**RAB32, Ras-related protein Rab-32, Sus scrofa**

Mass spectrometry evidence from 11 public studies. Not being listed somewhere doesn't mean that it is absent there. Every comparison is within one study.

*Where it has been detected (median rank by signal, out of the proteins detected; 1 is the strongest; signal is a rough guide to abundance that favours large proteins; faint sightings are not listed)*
lung; no. 1500 of 6100 (1 study)
liver; no. 970 of 1500 (1 study)
pancreatic ductal organoids; no. 2500 of 8300 (1 study)
kidney; no. 1800 of 3300 (1 study)
endometrium; no. 2500 of 5100 (1 study)
stomach pylorus; no. 2100 of 3000 (1 study)
caudate nucleus; no. 3100 of 5100 (1 study)
pancreas; no. 3900 of 6500 (2 studies, 3600 to 4200)
anterior pituitary cells; no. 3900 of 6400 (1 study)

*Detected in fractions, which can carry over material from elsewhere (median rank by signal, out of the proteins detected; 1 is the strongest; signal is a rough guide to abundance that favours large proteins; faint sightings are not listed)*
gastric parietal cells, tubulovesicles; no. 460 of 2400 (1 study)